Caenorhabditis elegans CELE_F58B3.4, NUC153 domain-containing protein [Q20969]

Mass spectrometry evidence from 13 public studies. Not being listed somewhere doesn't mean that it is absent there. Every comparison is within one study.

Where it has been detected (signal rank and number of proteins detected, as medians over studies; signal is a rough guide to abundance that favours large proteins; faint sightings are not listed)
- young adult: #1300 of 5400 (1 study)
- gonad: #1100 of 2500 (1 study)
- whole body: #2000 of 5100 (3 studies, 1900 to 2700)
- whole organism: #2200 of 5100 (3 studies, 1900 to 3200)
- whole animal: #2200 of 5000 (3 studies, 1600 to 2200)

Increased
- day 15 vs day 1 of adulthood, wild type — whole adult C. elegans worms — 15x (n=4)
- ncl-1 RNAi vs control RNAi at adult day 12 — whole adult Caenorhabditis elegans worms fed E. coli HT115 — 2.4x (n=5)

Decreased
- daf-2(e1370) vs wild type, both at day 15 of adulthood — whole adult C. elegans worms — 28x (n=4)
- adult day 12 vs adult day 2, both control RNAi — whole adult Caenorhabditis elegans worms fed E. coli HT115 — 2.4x (n=5)

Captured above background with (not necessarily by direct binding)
- DAF-16::TurboID pull-down vs control line pull-down, wild-type background — streptavidin pull-downs of biotinylated proteins from whole Caenorhabditis elegans animals — quantified only in DAF-16 wild type (n=3)
- DAF-16::TurboID pull-down in daf-2(e1370) vs control line pull-down — streptavidin pull-downs of biotinylated proteins from whole Caenorhabditis elegans animals — quantified only in DAF-16 daf-2 (n=3)

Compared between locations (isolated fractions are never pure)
- gonad vs intestine, tissue pooled from five worms — Caenorhabditis elegans — 17x higher (n=4)